**kbl, 2-amino-3-ketobutyrate coenzyme A ligase, Yersinia pestis**

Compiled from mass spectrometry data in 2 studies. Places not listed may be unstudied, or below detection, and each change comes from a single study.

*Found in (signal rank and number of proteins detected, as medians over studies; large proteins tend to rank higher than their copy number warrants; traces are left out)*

• flea proventriculus (Yersinia pestis with Xenopsylla cheopis) | rank 130 of 1300 (1 study)
• cultured cells | rank 370 of 1600 (1 study)

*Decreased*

• hdfR deletion vs wild type, grown at 37 °C [Yersinia pestis KIM10+ grown in LB broth at 37 °C to mid-exponential phase]: 1.9× (n=5)